## UBX domain protein 6 (ubxn6), Danio rerio [ENSDARP00000010246]

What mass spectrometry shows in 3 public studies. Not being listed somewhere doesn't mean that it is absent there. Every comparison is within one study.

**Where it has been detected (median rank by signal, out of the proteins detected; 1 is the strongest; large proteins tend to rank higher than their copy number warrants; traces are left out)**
atrium — no. 2700 of 5300 (1 study)
liver — no. 2900 of 5200 (1 study)
ventricle — no. 3000 of 5000 (1 study)
larval trunk — no. 3600 of 6800 (1 study)